**F45H10.4 (MARVEL domain-containing protein), Caenorhabditis elegans**

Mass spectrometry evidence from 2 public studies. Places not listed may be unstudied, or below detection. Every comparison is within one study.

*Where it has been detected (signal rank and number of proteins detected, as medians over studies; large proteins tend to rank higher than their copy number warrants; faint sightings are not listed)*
- L4 larva  #1900 of 6000 (1 study)
- whole body  #2100 of 5800 (2 studies, 1500 to 2700)

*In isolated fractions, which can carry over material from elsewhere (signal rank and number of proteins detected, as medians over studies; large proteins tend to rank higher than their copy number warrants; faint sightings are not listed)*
- L4 larva, mitochondria  #810 of 5900 (1 study)